== Primary neonatal rat cardiomyocytes treated with the PARP1 degrader iRucaparib-AP6 versus vehicle ==

iRucaparib-AP6 is a rucaparib-based degrader that brings PARP1 to an E3 ubiquitin ligase so that the proteasome destroys it. It differs from its sibling compound in linker design. Depleting PARP1 separates loss of its enzymatic activity from the DNA trapping caused by standard PARP inhibitors. Cultured neonatal rat cardiomyocytes were treated with the compound or DMSO vehicle for 24 hours before whole-cell proteomics.

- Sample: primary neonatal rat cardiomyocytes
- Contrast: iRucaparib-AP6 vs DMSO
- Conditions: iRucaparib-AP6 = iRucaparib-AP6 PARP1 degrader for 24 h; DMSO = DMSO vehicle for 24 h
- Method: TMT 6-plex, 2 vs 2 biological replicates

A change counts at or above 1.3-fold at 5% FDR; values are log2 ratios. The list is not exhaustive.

Of 5465 proteins compared, none was higher and 2 lower in “iRucaparib-AP6” than in “DMSO”.

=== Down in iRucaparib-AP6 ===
gene name,protein name,log2 ratio
Parp1,Poly [ADP-ribose] polymerase 1,-1.7
Parp3,"Q5U2U3_RAT Poly (ADP-ribose) polymerase family, member 3",-1.2

PARP1 is the clearest loss, and PARP3 also decreases. PARP3 is a relative that the rucaparib scaffold can engage. The median change in every cellular compartment is zero, pointing to a narrow effect of the degrader.